# Equus caballus TXN Thioredoxin

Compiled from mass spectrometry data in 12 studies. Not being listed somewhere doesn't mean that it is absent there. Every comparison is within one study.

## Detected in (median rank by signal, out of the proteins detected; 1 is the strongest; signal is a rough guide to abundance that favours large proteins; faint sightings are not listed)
* yolk sac fluid — no. 34 of 660 (1 study)
* superficial digital flexor tendon — no. 99 of 4600 (1 study)
* common digital extensor tendon — no. 94 of 3800 (1 study)
* deep digital flexor tendon — no. 110 of 3900 (1 study)
* articular cartilage — no. 110 of 3000 (1 study)
* endometrium — no. 110 of 2000 (1 study)
* left atrium — no. 180 of 3100 (3 studies, 81 to 330)
* myofibroblasts — no. 180 of 3200 (1 study)
* left ventricle — no. 250 of 3600 (2 studies, 170 to 330)
* right atrium — no. 270 of 3900 (2 studies, 190 to 350)
* right ventricle — no. 300 of 4600 (1 study)
* conceptus — no. 160 of 730 (1 study)
* uterine fluid — no. 250 of 360 (1 study)
* synovial fluid — no. 280 of 420 (2 studies, 120 to 450)
* dental pulp — no. 590 of 880 (1 study)

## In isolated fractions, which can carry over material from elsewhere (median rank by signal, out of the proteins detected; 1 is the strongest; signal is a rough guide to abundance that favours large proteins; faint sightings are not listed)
* co-culture, culture medium — no. 160 of 600 (1 study)